## Proteome of A1847 human ovarian cancer cells resistant to a thalidomide-based degrader versus parental cells (1 to 430 of 860)

Many protein degraders (PROTACs) recruit the E3 ligase cereblon through a ligand derived from thalidomide, which leads to ubiquitination and proteasomal destruction of the target. A1847 ovarian cancer cells were exposed to such a degrader over a long period until resistant. Their whole-cell proteome was compared with that of the parental line.

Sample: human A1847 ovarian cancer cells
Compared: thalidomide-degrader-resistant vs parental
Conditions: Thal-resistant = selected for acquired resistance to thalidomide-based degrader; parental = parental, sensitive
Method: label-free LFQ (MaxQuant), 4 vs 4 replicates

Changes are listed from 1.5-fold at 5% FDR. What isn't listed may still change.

Of 4324 proteins tested, 357 were higher and 503 lower in “Thal-resistant” than in “parental”.

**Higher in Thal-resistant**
IGF2BP3 Insulin-like growth factor 2 mRNA-binding protein 3 — 13×
NOL10 Nucleolar protein 10 — 9.1×
HSPB6 Heat shock protein beta-6 — 6.5×
MYL12A Myosin regulatory light chain 12A — 5.9×
PPOX Protoporphyrinogen oxidase — 5.7×
POLR2H DNA-directed RNA polymerases I, II, and III subunit RPABC3 — 5.5×
PALLD Palladin — 5×
EIF1B Eukaryotic translation initiation factor 1b — 4.7×
RPP25 Ribonuclease P protein subunit p25 — 4.4×
KANSL3 KAT8 regulatory NSL complex subunit 3 — 4×
NT5E 5'-nucleotidase — 4×
VIPAS39 Spermatogenesis-defective protein 39 homolog — 3.9×
NIPSNAP2 Protein NipSnap homolog 2 — 3.8×
BLOC1S6 Biogenesis of lysosome-related organelles complex 1 subunit 6 — 3.7×
RWDD1 RWD domain-containing protein 1 — 3.6×
TIMM8B Mitochondrial import inner membrane translocase subunit Tim8 B — 3.6×
LPL Lipoprotein lipase — 3.5×
MDC1 Mediator of DNA damage checkpoint protein 1 — 3.4×
ABCB1 ATP-dependent translocase ABCB1 — 3.4×
POMP Proteasome maturation protein — 3.2×
MAP2K3 Dual specificity mitogen-activated protein kinase kinase 3 — 3.2×
KIF20B Kinesin-like protein KIF20B — 3.2×
KIF21A Kinesin-like protein KIF21A — 3.2×
CHMP2B Charged multivesicular body protein 2b — 3.2×
TAF2 Transcription initiation factor TFIID subunit 2 — 3.1×
CHST14 Carbohydrate sulfotransferase 14 — 3.1×
CT45A10/CT45A2/CT45A9/… Cancer/testis antigen family 45 member A10 — 3.1×
CROT Peroxisomal carnitine O-octanoyltransferase — 3×
MORF4L2 Mortality factor 4-like protein 2 — 3×
GPN3 GPN-loop GTPase 3 — 3×
HACL1 2-hydroxyacyl-CoA lyase 1 — 3×
PPIL1 Peptidyl-prolyl cis-trans isomerase-like 1 — 3×
MRPL28 Large ribosomal subunit protein bL28m — 2.9×
CDK5RAP2 CDK5 regulatory subunit-associated protein 2 — 2.9×
CEP152 Centrosomal protein of 152 kDa — 2.8×
ARHGDIB Rho GDP-dissociation inhibitor 2 — 2.7×
PIEZO1 Piezo-type mechanosensitive ion channel component 1 — 2.6×
ATAD2 ATPase family AAA domain-containing protein 2 — 2.6×
POLR1E DNA-directed RNA polymerase I subunit RPA49 — 2.6×
ADGRL2 Adhesion G protein-coupled receptor L2 — 2.6×
SMAD2 Mothers against decapentaplegic homolog 2 — 2.5×
KIDINS220 Kinase D-interacting substrate of 220 kDa — 2.5×
DSCC1 Sister chromatid cohesion protein DCC1 — 2.5×
SEL1L Protein sel-1 homolog 1 — 2.5×
IGF2R Cation-independent mannose-6-phosphate receptor — 2.5×
MIPEP Mitochondrial intermediate peptidase — 2.4×
ABHD11 sn-1-specific diacylglycerol lipase ABHD11 — 2.4×
OXR1 Oxidation resistance protein 1 — 2.4×
MTBP Mdm2-binding protein — 2.4×
CDC20 Cell division cycle protein 20 homolog — 2.4×
TATDN1 Deoxyribonuclease TATDN1 — 2.4×
FDFT1 Squalene synthase — 2.4×
DCK Deoxycytidine kinase — 2.3×
APBB1IP Amyloid beta A4 precursor protein-binding family B member 1-interacting protein — 2.3×
ASNS Asparagine synthetase [glutamine-hydrolyzing] — 2.3×
PPP3CC Serine/threonine-protein phosphatase 2B catalytic subunit gamma isoform — 2.3×
COL6A1 Collagen alpha-1(VI) chain — 2.3×
POLR2G DNA-directed RNA polymerase II subunit RPB7 — 2.3×
ALAS1 5-aminolevulinate synthase, non-specific, mitochondrial — 2.3×
TACC3 Transforming acidic coiled-coil-containing protein 3 — 2.3×
KIFC1 Kinesin-like protein KIFC1 — 2.2×
PEG10 Retrotransposon-derived protein PEG10 — 2.2×
UBE2V2 Ubiquitin-conjugating enzyme E2 variant 2 — 2.2×
TTK Dual specificity protein kinase TTK — 2.2×
SLC4A7 Sodium bicarbonate cotransporter 3 — 2.2×
ELOVL5 Very long chain fatty acid elongase 5 — 2.2×
HEATR5B HEAT repeat-containing protein 5B — 2.2×
FBXL12 F-box/LRR-repeat protein 12 — 2.2×
SCLY Selenocysteine lyase — 2.2×
ERCC4 DNA repair endonuclease XPF — 2.2×
ACSF3 Malonate--CoA ligase ACSF3, mitochondrial — 2.2×
MDN1 Midasin — 2.2×
RNF5 E3 ubiquitin-protein ligase RNF5 — 2.1×
ZHX1 Zinc fingers and homeoboxes protein 1 — 2.1×
MACROD1 ADP-ribose glycohydrolase MACROD1 — 2.1×
FAM91A1 Protein FAM91A1 — 2.1×
NT5C 5'(3')-deoxyribonucleotidase, cytosolic type — 2.1×
IGF2BP1 Insulin-like growth factor 2 mRNA-binding protein 1 — 2.1×
SUPT4H1 Transcription elongation factor SPT4 — 2.1×
PYCR3 Pyrroline-5-carboxylate reductase 3 — 2.1×
LUC7L Putative RNA-binding protein Luc7-like 1 — 2.1×
SDE2 Splicing regulator SDE2 — 2.1×
EGLN1 Egl nine homolog 1 — 2.1×
CCDC25 Coiled-coil domain-containing protein 25 — 2.1×
ATL2 Atlastin-2 — 2.1×
NAA35 N-alpha-acetyltransferase 35, NatC auxiliary subunit — 2×
ME1 NADP-dependent malic enzyme — 2×
HPDL 4-hydroxyphenylpyruvate dioxygenase-like protein — 2×
LARP4 La-related protein 4 — 2×
RIDA 2-iminobutanoate/2-iminopropanoate deaminase — 2×
MTFR1 Mitochondrial fission regulator 1 — 2×
ACYP1 Acylphosphatase-1 — 2×
TBC1D4 TBC1 domain family member 4 — 2×
MRPL41 Large ribosomal subunit protein mL41 — 2×
URB2 Unhealthy ribosome biogenesis protein 2 homolog — 2×
EOGT EGF domain-specific O-linked N-acetylglucosamine transferase — 2×
AKAP12 A-kinase anchor protein 12 — 2×
POLD3 DNA polymerase delta subunit 3 — 2×
FTO Alpha-ketoglutarate-dependent dioxygenase FTO — 2×
SPAG9 C-Jun-amino-terminal kinase-interacting protein 4 — 2×
SSU72 RNA polymerase II subunit A C-terminal domain phosphatase SSU72 — 2×
RAD51AP1 RAD51-associated protein 1 — 2×
DNAJC10 DnaJ homolog subfamily C member 10 — 2×
SRI Sorcin — 2×
CCAR2 Cell cycle and apoptosis regulator protein 2 — 2×
ALDH4A1 Delta-1-pyrroline-5-carboxylate dehydrogenase, mitochondrial — 2×
MCFD2 Multiple coagulation factor deficiency protein 2 — 2×
RBM19 Probable RNA-binding protein 19 — 2×
PLD3 5'-3' exonuclease PLD3 — 1.9×
DERL1 Derlin-1 — 1.9×
MRPL15 Large ribosomal subunit protein uL15m — 1.9×
BUB1 Mitotic checkpoint serine/threonine-protein kinase BUB1 — 1.9×
PHF5A PHD finger-like domain-containing protein 5A — 1.9×
ALKBH2 DNA oxidative demethylase ALKBH2 — 1.9×
RIOX2 Ribosomal oxygenase 2 — 1.9×
NTPCR Cancer-related nucleoside-triphosphatase — 1.9×
PARVB Beta-parvin — 1.9×
DLGAP5 Disks large-associated protein 5 — 1.9×
ELOA Elongin-A — 1.9×
NLE1 Notchless protein homolog 1 — 1.9×
DTYMK Thymidylate kinase — 1.9×
NOA1 Nitric oxide-associated protein 1 — 1.9×
MRPS17 Small ribosomal subunit protein uS17m — 1.9×
FABP5 Fatty acid-binding protein 5 — 1.9×
ABCB7 Iron-sulfur clusters transporter ABCB7, mitochondrial — 1.9×
ZNHIT2 Zinc finger HIT domain-containing protein 2 — 1.9×
SLC39A14 Metal cation symporter ZIP14 — 1.9×
VPS53 Vacuolar protein sorting-associated protein 53 homolog — 1.9×
CTNNAL1 Alpha-catulin — 1.9×
HSPA4L Heat shock 70 kDa protein 4L — 1.9×
TMEM126B Complex I assembly factor TMEM126B, mitochondrial — 1.9×
NGLY1 Peptide-N(4)-(N-acetyl-beta-glucosaminyl)asparagine amidase — 1.9×
UQCC4 Ubiquinol-cytochrome c reductase complex assembly factor 4 — 1.8×
APRT Adenine phosphoribosyltransferase — 1.8×
PLIN2 Perilipin-2 — 1.8×
MCM3 DNA replication licensing factor MCM3 — 1.8×
POP1 Ribonucleases P/MRP protein subunit POP1 — 1.8×
IFT56 Intraflagellar transport protein 56 — 1.8×
POU2F1 POU domain, class 2, transcription factor 1 — 1.8×
TNFRSF12A Tumor necrosis factor receptor superfamily member 12A — 1.8×
WDR12 Ribosome biogenesis protein WDR12 — 1.8×
BPTF Nucleosome-remodeling factor subunit BPTF — 1.8×
UFD1 Ubiquitin recognition factor in ER-associated degradation protein 1 — 1.8×
STARD13 StAR-related lipid transfer protein 13 — 1.8×
SPRYD4 SPRY domain-containing protein 4 — 1.8×
ACOT13 Acyl-coenzyme A thioesterase 13 — 1.8×
GLUD1/GLUD2 Glutamate dehydrogenase 1, mitochondrial — 1.8×
DST Dystonin — 1.8×
CISD2 CDGSH iron-sulfur domain-containing protein 2 — 1.8×
SERPINE1 Plasminogen activator inhibitor 1 — 1.8×
GPAT4 Glycerol-3-phosphate acyltransferase 4 — 1.8×
ATP6V1H V-type proton ATPase subunit H — 1.8×
POLR1D DNA-directed RNA polymerases I and III subunit RPAC2 — 1.8×
TRMT1 tRNA (guanine(26)-N(2))-dimethyltransferase — 1.8×
ARHGEF2 Rho guanine nucleotide exchange factor 2 — 1.8×
TRA2A Transformer-2 protein homolog alpha — 1.8×
POLR1G DNA-directed RNA polymerase I subunit RPA34 — 1.8×
WBP2 WW domain-binding protein 2 — 1.8×
DNAJB6 DnaJ homolog subfamily B member 6 — 1.8×
EXOSC8 Exosome complex component RRP43 — 1.8×
PRIM1 DNA primase small subunit — 1.8×
CPD Carboxypeptidase D — 1.8×
PRR11 Proline-rich protein 11 — 1.8×
FXR2 RNA-binding protein FXR2 — 1.8×
NCDN Neurochondrin — 1.8×
RCL1 RNA 3'-terminal phosphate cyclase-like protein — 1.8×
MAD2L1 Mitotic spindle assembly checkpoint protein MAD2A — 1.7×
CCNA2 Cyclin-A2 — 1.7×
UTP23 rRNA-processing protein UTP23 homolog — 1.7×
ARMC6 Armadillo repeat-containing protein 6 — 1.7×
IARS2 Isoleucine--tRNA ligase, mitochondrial — 1.7×
PGM2 Phosphopentomutase — 1.7×
RRM2 Ribonucleoside-diphosphate reductase subunit M2 — 1.7×
URI1 Unconventional prefoldin RPB5 interactor 1 — 1.7×
ACTR1B Beta-centractin — 1.7×
B3GAT3 Galactosylgalactosylxylosylprotein 3-beta-glucuronosyltransferase 3 — 1.7×
VARS1 Valine--tRNA ligase — 1.7×
NES Nestin — 1.7×
BLMH Bleomycin hydrolase — 1.7×
STUB1 E3 ubiquitin-protein ligase CHIP — 1.7×
NDUFB8 NADH dehydrogenase [ubiquinone] 1 beta subcomplex subunit 8, mitochondrial — 1.7×

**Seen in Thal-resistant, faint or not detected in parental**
SEPTIN5 Septin-5 — 4/4 replicates
ALDH1L2 Mitochondrial 10-formyltetrahydrofolate dehydrogenase — 4/4 replicates
PTPN7 Tyrosine-protein phosphatase non-receptor type 7 — 4/4 replicates
UXT Protein UXT — 4/4 replicates
EBP 3-beta-hydroxysteroid-Delta(8),Delta(7)-isomerase — 4/4 replicates
SPANXB1 Sperm protein associated with the nucleus on the X chromosome B1 — 4/4 replicates
JPH1 Junctophilin-1 — 4/4 replicates
RNF25 E3 ubiquitin-protein ligase RNF25 — 4/4 replicates
MGME1 Mitochondrial genome maintenance exonuclease 1 — 4/4 replicates
TMEM192 Transmembrane protein 192 — 4/4 replicates
COX15 Heme A synthase COX15 — 4/4 replicates
AP3M2 AP-3 complex subunit mu-2 — 4/4 replicates
PEX3 Peroxisomal biogenesis factor 3 — 4/4 replicates
TADA1 Transcriptional adapter 1 — 4/4 replicates
SAP130 Histone deacetylase complex subunit SAP130 — 4/4 replicates
GNPDA1 Glucosamine-6-phosphate deaminase 1 — 4/4 replicates
FILIP1L Filamin A-interacting protein 1-like — 4/4 replicates
SVIL Supervillin — 4/4 replicates
FAM98C Protein FAM98C — 4/4 replicates
UNC13D Protein unc-13 homolog D — 4/4 replicates
MARS2 Methionine--tRNA ligase, mitochondrial — 4/4 replicates
C1orf198 Uncharacterized protein C1orf198 — 4/4 replicates
GJA1 Gap junction alpha-1 protein — 4/4 replicates
INTS8 Integrator complex subunit 8 — 4/4 replicates
ARMC9 LisH domain-containing protein ARMC9 — 4/4 replicates
GNPDA2 Glucosamine-6-phosphate deaminase 2 — 4/4 replicates
RCC1L RCC1-like G exchanging factor-like protein — 4/4 replicates
MCM3AP Germinal-center associated nuclear protein — 4/4 replicates
LENG8 Leukocyte receptor cluster member 8 — 4/4 replicates
CPSF4 Cleavage and polyadenylation specificity factor subunit 4 — 4/4 replicates
SNAPC4 snRNA-activating protein complex subunit 4 — 4/4 replicates
PEAK1 Inactive tyrosine-protein kinase PEAK1 — 4/4 replicates
B4GALT1 Beta-1,4-galactosyltransferase 1 — 4/4 replicates
FMNL3 Formin-like protein 3 — 4/4 replicates
LIMD1 LIM domain-containing protein 1 — 4/4 replicates
SUN2 SUN domain-containing protein 2 — 4/4 replicates

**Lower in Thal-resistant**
SERPINB2 Plasminogen activator inhibitor 2 — 290×
L1CAM Neural cell adhesion molecule L1 — 35×
ANXA3 Annexin A3 — 25×
DAG1 Dystroglycan 1 — 12×
PLEKHA7 Pleckstrin homology domain-containing family A member 7 — 12×
P4HA2 Prolyl 4-hydroxylase subunit alpha-2 — 9.9×
H3C15 Histone H3.2 — 9×
BCAM Basal cell adhesion molecule — 7.8×
CHTF18 Chromosome transmission fidelity protein 18 homolog — 7.6×
KRT7 Keratin, type II cytoskeletal 7 — 7.3×
ARHGAP29 Rho GTPase-activating protein 29 — 7×
TBC1D2 TBC1 domain family member 2A — 6.4×
TNS1 Tensin-1 — 6.3×
SH3BGRL3 SH3 domain-binding glutamic acid-rich-like protein 3 — 6.3×
LGALS3BP Galectin-3-binding protein — 6×
APOL2 Apolipoprotein L2 — 5.9×
NAPRT Nicotinate phosphoribosyltransferase — 5.9×
EXTL2 Exostosin-like 2 — 5.6×
KRT8 Keratin, type II cytoskeletal 8 — 5.5×
PHLPP1 PH domain leucine-rich repeat-containing protein phosphatase 1 — 5.3×
PLOD2 Procollagen-lysine,2-oxoglutarate 5-dioxygenase 2 — 4.9×
CCDC6 Coiled-coil domain-containing protein 6 — 4.8×
S100A2 Protein S100-A2 — 4.8×
PSMB8 Proteasome subunit beta type-8 — 4.7×
TGM2 Protein-glutamine gamma-glutamyltransferase 2 — 4.6×
KRT18 Keratin, type I cytoskeletal 18 — 4.5×
DOCK1 Dedicator of cytokinesis protein 1 — 4.5×
CHUK Inhibitor of nuclear factor kappa-B kinase subunit alpha — 4.4×
POLR2D DNA-directed RNA polymerase II subunit RPB4 — 4.4×
FSCN1 Fascin — 4.4×
THBS1 Thrombospondin-1 — 3.9×
PNPLA6 Patatin-like phospholipase domain-containing protein 6 — 3.9×
ACSF2 Medium-chain acyl-CoA ligase ACSF2, mitochondrial — 3.8×
SLC25A4 ADP/ATP translocase 1 — 3.8×
TNIP1 TNFAIP3-interacting protein 1 — 3.7×
AACS Acetoacetyl-CoA synthetase — 3.7×
ABCC8 ATP-binding cassette sub-family C member 8 — 3.7×
TGFBI Transforming growth factor-beta-induced protein ig-h3 — 3.6×
SNRPD1 Small nuclear ribonucleoprotein Sm D1 — 3.5×
S100A16 Protein S100-A16 — 3.5×
SLC44A1 Choline transporter-like protein 1 — 3.5×
ARHGEF28 Rho guanine nucleotide exchange factor 28 — 3.5×
INA Alpha-internexin — 3.5×
SMAD5/SMAD1 Mothers against decapentaplegic homolog 5 — 3.4×
SCOC Short coiled-coil protein — 3.4×
IFITM3 Interferon-induced transmembrane protein 3 — 3.4×
TPBG Trophoblast glycoprotein — 3.3×
ACADSB Short/branched chain specific acyl-CoA dehydrogenase, mitochondrial — 3.3×
FTH1 Ferritin heavy chain — 3.2×
RFX5 DNA-binding protein RFX5 — 3.2×
ALAD Delta-aminolevulinic acid dehydratase — 3.2×
NDRG1 Protein NDRG1 — 3.1×
UBE2L6 Ubiquitin/ISG15-conjugating enzyme E2 L6 — 3.1×
HINT1 Adenosine 5'-monophosphoramidase HINT1 — 3.1×
IFI16 Gamma-interferon-inducible protein 16 — 3.1×
MRPL43 Large ribosomal subunit protein mL43 — 3×
BCAP31 B-cell receptor-associated protein 31 — 3×
BIN1 Myc box-dependent-interacting protein 1 — 3×
IDH2 Isocitrate dehydrogenase [NADP], mitochondrial — 3×
CARS2 Probable cysteine--tRNA ligase, mitochondrial — 3×
S100A13 Protein S100-A13 — 3×
STK4 Serine/threonine-protein kinase 4 — 2.9×
TIPRL TIP41-like protein — 2.9×
ITGA6 Integrin alpha-6 — 2.9×
PPP1R14A Protein phosphatase 1 regulatory subunit 14A — 2.8×
TMED10 Transmembrane emp24 domain-containing protein 10 — 2.8×
TPM1 Tropomyosin alpha-1 chain — 2.8×
STXBP6 Syntaxin-binding protein 6 — 2.8×
GIPC1 PDZ domain-containing protein GIPC1 — 2.8×
DAB2 Disabled homolog 2 — 2.8×
TBCE Tubulin-specific chaperone E — 2.8×
EEF1A2 Elongation factor 1-alpha 2 — 2.8×
STK10 Serine/threonine-protein kinase 10 — 2.7×
SRA1 Steroid receptor RNA activator 1 — 2.7×
ALDH7A1 Alpha-aminoadipic semialdehyde dehydrogenase — 2.7×
AHNAK2 Protein AHNAK2 — 2.7×
FGF2 Fibroblast growth factor 2 — 2.7×
LAMB3 Laminin subunit beta-3 — 2.7×
EMC8 ER membrane protein complex subunit 8 — 2.7×
S100A6 Protein S100-A6 — 2.6×
SEC11A Signal peptidase complex catalytic subunit SEC11A — 2.6×
RETSAT All-trans-retinol 13,14-reductase — 2.6×
EPHX1 Epoxide hydrolase 1 — 2.6×
PHLDA2 Pleckstrin homology-like domain family A member 2 — 2.6×
ALDH1A3 Retinaldehyde dehydrogenase 3 — 2.6×
SGPL1 Sphingosine-1-phosphate lyase 1 — 2.6×
HERC4 Probable E3 ubiquitin-protein ligase HERC4 — 2.6×
FADD FAS-associated death domain protein — 2.6×
ITGA3 Integrin alpha-3 — 2.6×
WDR47 WD repeat-containing protein 47 — 2.6×
SORT1 Sortilin — 2.6×
SPC25 Kinetochore protein Spc25 — 2.6×
SENP3 Sentrin-specific protease 3 — 2.6×
TCERG1 Transcription elongation regulator 1 — 2.5×
HSDL2 Hydroxysteroid dehydrogenase-like protein 2 — 2.5×
TUFT1 Tuftelin — 2.5×
WWC1 Protein KIBRA — 2.5×
MRM3 rRNA methyltransferase 3, mitochondrial — 2.5×
PCBD1 Pterin-4-alpha-carbinolamine dehydratase — 2.5×
CFAP20 Cilia- and flagella-associated protein 20 — 2.5×
PPME1 Protein phosphatase methylesterase 1 — 2.5×
ARPC2 Actin-related protein 2/3 complex subunit 2 — 2.5×
GLTP Glycolipid transfer protein — 2.5×
PRKAB1 5'-AMP-activated protein kinase subunit beta-1 — 2.5×
ASS1 Argininosuccinate synthase — 2.5×
MCRIP1 Mapk-regulated corepressor-interacting protein 1 — 2.5×
NOC4L Nucleolar complex protein 4 homolog — 2.4×
CDK5RAP3 CDK5 regulatory subunit-associated protein 3 — 2.4×
GSTO1 Glutathione S-transferase omega-1 — 2.4×
KATNAL1 Katanin p60 ATPase-containing subunit A-like 1 — 2.4×
EIF4ENIF1 Eukaryotic translation initiation factor 4E transporter — 2.4×
CTSB Cathepsin B — 2.4×
ZC3HAV1L Zinc finger CCCH-type antiviral protein 1-like — 2.4×
RTN1 Reticulon-1 — 2.4×
TBC1D9B TBC1 domain family member 9B — 2.4×
PDLIM1 PDZ and LIM domain protein 1 — 2.3×
PAFAH1B2 Platelet-activating factor acetylhydrolase IB subunit alpha2 — 2.3×
CAVIN2 Caveolae-associated protein 2 — 2.3×
CNPY2 Protein canopy homolog 2 — 2.3×
GSTM3 Glutathione S-transferase Mu 3 — 2.3×
XRCC5 X-ray repair cross-complementing protein 5 — 2.3×
TTI2 TELO2-interacting protein 2 — 2.3×
ERGIC1 Endoplasmic reticulum-Golgi intermediate compartment protein 1 — 2.3×
SURF6 Surfeit locus protein 6 — 2.3×
NEFH Neurofilament heavy polypeptide — 2.3×
NUCB2 Nucleobindin-2 — 2.3×
FDXR NADPH:adrenodoxin oxidoreductase, mitochondrial — 2.3×
HLTF Helicase-like transcription factor — 2.3×
PTPMT1 Phosphatidylglycerophosphatase and protein-tyrosine phosphatase 1 — 2.3×
RASA1 Ras GTPase-activating protein 1 — 2.3×
CASP4 Caspase-4 — 2.2×
CD44 CD44 antigen — 2.2×
GPAA1 GPI-anchor transamidase component GPAA1 — 2.2×
CAV1 Caveolin-1 — 2.2×
PPIE Peptidyl-prolyl cis-trans isomerase E — 2.2×
AAR2 Protein AAR2 homolog — 2.2×
DBI Acyl-CoA-binding protein — 2.2×
ARL3 ADP-ribosylation factor-like protein 3 — 2.2×
NAGK N-acetyl-D-glucosamine kinase — 2.2×
BID BH3-interacting domain death agonist — 2.2×
PRPSAP1 Phosphoribosyl pyrophosphate synthase-associated protein 1 — 2.2×
UBE2G1 Ubiquitin-conjugating enzyme E2 G1 — 2.2×
SPECC1L Cytospin-A — 2.2×
SCCPDH Saccharopine dehydrogenase-like oxidoreductase — 2.2×
ECE1 Endothelin-converting enzyme 1 — 2.2×
BRD3 Bromodomain-containing protein 3 — 2.2×
CDC16 Cell division cycle protein 16 homolog — 2.2×
RC3H1 Roquin-1 — 2.2×
NFKB2 Nuclear factor NF-kappa-B p100 subunit — 2.2×
INPP4B Inositol polyphosphate 4-phosphatase type II — 2.2×
GOSR1 Golgi SNAP receptor complex member 1 — 2.2×
FUT11 GDP-fucose protein O-fucosyltransferase 4 — 2.1×
PFN1 Profilin-1 — 2.1×
PDXK Pyridoxal kinase — 2.1×
RPS6KA1 Ribosomal protein S6 kinase alpha-1 — 2.1×
POFUT1 GDP-fucose protein O-fucosyltransferase 1 — 2.1×
ARPC4 Actin-related protein 2/3 complex subunit 4 — 2.1×
DNPEP Aspartyl aminopeptidase — 2.1×
ACTR2 Actin-related protein 2 — 2.1×
F3 Tissue factor — 2.1×
RALB Ras-related protein Ral-B — 2.1×
ANXA6 Annexin A6 — 2.1×
XPO6 Exportin-6 — 2.1×
JUP Junction plakoglobin — 2.1×
MYO5A Unconventional myosin-Va — 2.1×
RAI14 Ankycorbin — 2.1×
PI4K2A Phosphatidylinositol 4-kinase type 2-alpha — 2.1×
MAN1A2 Mannosyl-oligosaccharide 1,2-alpha-mannosidase IB — 2.1×
SERPINB8 Serpin B8 — 2.1×
MVP Major vault protein — 2.1×
PSME1 Proteasome activator complex subunit 1 — 2.1×
P4HA1 Prolyl 4-hydroxylase subunit alpha-1 — 2.1×
FNBP1L Formin-binding protein 1-like — 2.1×
IRF2BP1 Interferon regulatory factor 2-binding protein 1 — 2.1×
QPRT Nicotinate-nucleotide pyrophosphorylase [carboxylating] — 2.1×
RHOF Rho-related GTP-binding protein RhoF — 2.1×
LONP2 Lon protease homolog 2, peroxisomal — 2.1×
PARP12 Protein mono-ADP-ribosyltransferase PARP12 — 2.1×
SH2D4A SH2 domain-containing protein 4A — 2.1×
PHPT1 14 kDa phosphohistidine phosphatase — 2.1×
PAPSS2 Bifunctional 3'-phosphoadenosine 5'-phosphosulfate synthase 2 — 2.1×

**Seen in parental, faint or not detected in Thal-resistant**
EPPK1 Epiplakin — 4/4 replicates
TMED7 Transmembrane emp24 domain-containing protein 7 — 4/4 replicates
NADK2 NAD kinase 2, mitochondrial — 4/4 replicates
VPS11 Vacuolar protein sorting-associated protein 11 homolog — 4/4 replicates
CNOT8 CCR4-NOT transcription complex subunit 8 — 4/4 replicates
KDM2A Lysine-specific demethylase 2A — 4/4 replicates
ANXA8 Annexin A8 — 4/4 replicates
STAB1 Stabilin-1 — 4/4 replicates
DNAJB12 DnaJ homolog subfamily B member 12 — 4/4 replicates
FKBP9 Peptidyl-prolyl cis-trans isomerase FKBP9 — 4/4 replicates
TMCO5A Transmembrane and coiled-coil domain-containing protein 5A — 4/4 replicates
RHOBTB3 Rho-related BTB domain-containing protein 3 — 4/4 replicates
NFYC Nuclear transcription factor Y subunit gamma — 4/4 replicates
LNPEP Leucyl-cystinyl aminopeptidase — 4/4 replicates
SDC2 Syndecan-2 — 4/4 replicates
FAM168A Protein FAM168A — 4/4 replicates
PIP4K2A/PIP4K2B Phosphatidylinositol 5-phosphate 4-kinase type-2 alpha — 4/4 replicates
FAM107B Protein FAM107B — 4/4 replicates
RNF213 E3 ubiquitin-protein ligase RNF213 — 4/4 replicates
NEK1 Serine/threonine-protein kinase Nek1 — 4/4 replicates
CASKIN2 Caskin-2 — 4/4 replicates
XPNPEP3 Xaa-Pro aminopeptidase 3 — 4/4 replicates
TRAPPC8 Trafficking protein particle complex subunit 8 — 4/4 replicates
HSPB2 Heat shock protein beta-2 — 4/4 replicates
SKP2 S-phase kinase-associated protein 2 — 4/4 replicates
PAX8 Paired box protein Pax-8 — 4/4 replicates
MAP3K6 Mitogen-activated protein kinase kinase kinase 6 — 4/4 replicates
OAS3 2'-5'-oligoadenylate synthase 3 — 4/4 replicates
ANAPC4 Anaphase-promoting complex subunit 4 — 4/4 replicates
PRUNE1 Exopolyphosphatase PRUNE1 — 4/4 replicates
GOLGA1 Golgin subfamily A member 1 — 4/4 replicates
ZDHHC13 Palmitoyltransferase ZDHHC13 — 4/4 replicates

ABCB1 (MDR1) is about 3-fold higher in the resistant cells. Serpin B2, L1CAM, annexin A3 and epithelial keratins 7, 8 and 18 are markedly lower. Many of the same proteins also change in A1847 cells made resistant to dBET6, a separate resistant population.